rRNA adenine N(6)-methyltransferase (CHLRE_06g309300v5) in Chlamydomonas reinhardtii

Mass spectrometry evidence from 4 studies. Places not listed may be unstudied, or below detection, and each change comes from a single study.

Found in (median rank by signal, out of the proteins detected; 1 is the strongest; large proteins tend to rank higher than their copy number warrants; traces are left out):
- cultured cells	no. 4100 of 9200 (2 studies, 3900 to 4200)

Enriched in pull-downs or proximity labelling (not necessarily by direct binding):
- HA-tagged uL5 pull-down (chloramphenicol) vs untagged control pull-down [anti-HA pull-downs from Chlamydomonas reinhardtii cells]: quantified only in uL5 chloramphenicol (n=3)
- uL5c-HA pull-down vs untagged control, both at 25 °C [anti-HA pull-downs of plastid ribosomes (uL5c-HA) from Chlamydomonas reinhardtii CC-1690 cells vs anti-HA pull-downs from Chlamydomonas reinhardtii CC-1690 cells without HA-tagged protein]: quantified only in L5-HA 25C (n=3)